Title: Nbas (Neuroblastoma-amplified sequence isoform X5) in Mesocricetus auratus

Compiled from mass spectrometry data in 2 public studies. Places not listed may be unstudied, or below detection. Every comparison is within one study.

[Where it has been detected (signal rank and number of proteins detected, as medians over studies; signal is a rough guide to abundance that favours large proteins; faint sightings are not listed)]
• BHK-21 cells  #1400 of 7000 (1 study)
• inferior colliculus  #2000 of 5000 (1 study)

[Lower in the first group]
• hamster BHK-21 fibroblast cells | 4 °C cold exposure vs 37 °C | 1.3-fold (n=4)